CYB5R3 (NADH-cytochrome b5 reductase), Canis lupus

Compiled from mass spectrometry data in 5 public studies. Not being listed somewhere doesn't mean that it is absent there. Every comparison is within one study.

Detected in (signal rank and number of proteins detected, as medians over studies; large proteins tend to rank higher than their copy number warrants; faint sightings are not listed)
• endothelial colony-forming cells: #340 of 7200 (1 study)
• SI-6 cells (Canis lupus familiaris with Influenza A virus): #270 of 1300 (1 study)
• MDCK cells (Canis lupus familiaris with Influenza A virus): #360 of 1300 (1 study)
• MDCK cells: #320 of 740 (1 study)
• mammary tumor: #580 of 2000 (1 study)

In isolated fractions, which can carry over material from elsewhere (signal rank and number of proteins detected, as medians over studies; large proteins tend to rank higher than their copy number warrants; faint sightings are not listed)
• distal colon, mucus: #330 of 3600 (1 study)
• cecum, mucus: #310 of 2700 (1 study)
• proximal colon, mucus: #370 of 3200 (1 study)
• ileum, mucus: #770 of 3100 (1 study)
• jejunum, mucus: #910 of 3500 (1 study)